Small molecules in raw apple flesh and skin (Malus domestica, Gala) by negative-mode LC-MS

Gala apples from grocery stores were washed, cored, chopped, freeze-dried and ground, then profiled by reversed-phase LC-MS in negative ion mode. Apples are rich in polyphenols such as flavan-3-ols and hydroxycinnamic acid esters.

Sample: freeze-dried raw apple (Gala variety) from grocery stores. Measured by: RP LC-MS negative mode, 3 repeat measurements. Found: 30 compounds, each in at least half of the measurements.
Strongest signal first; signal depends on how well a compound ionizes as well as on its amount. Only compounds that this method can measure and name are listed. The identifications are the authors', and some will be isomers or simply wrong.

| Name | Found in |
| --- | --- |
| Epicatechin | 3/3 |
| Coumaroylquinic acid | 3/3 |
| 1-Kestose | 3/3 |
| 3,4-Dihydroxybenzoic acid | 3/3 |
| 2-Methylcitric acid or Homocitric acid | 3/3 |
| Catechin | 3/3 |
| 3-Hydroxydecanoic acid | 3/3 |
| Pantothenic acid | 3/3 |
| 4-Hydroxyphenylpyruvic acid | 3/3 |
| Coumaryl alcohol glucoside | 3/3 |
| Galactosylglycerol | 3/3 |
| Digalactosylglycerol (tentative) | 3/3 |
| Rutin | 3/3 |
| Indoleacetylaspartic acid | 3/3 |
| 3-Hydroxyoctanoic acid | 3/3 |
| Coniferin | 3/3 |
| 3-Methyl-2-oxopentanoic acid | 3/3 |
| cis-Urocanic acid | 3/3 |
| FA 12:2 (tentative) | 3/3 |
| 4-Hydroxycinnamic acid | 3/3 |
| Phosphoethanolamine | 3/3 |
| 4-Hydroxybenzoic acid | 3/3 |
| Glycerol | 3/3 |
| Phenylpyruvic acid | 3/3 |
| N-Acetylmethionine | 3/3 |
| Pantoic acid | 3/3 |
| N-Acetylphenylalanine | 3/3 |
| FA 22:1 | 3/3 |
| Xanthosine | 3/3 |
| N-Acetyltyrosine | 2/3 |

Epicatechin and catechin, the flavan-3-ol building blocks of apple procyanidins, rank high along with coumaroylquinic acid. The quercetin glycoside rutin is also detected.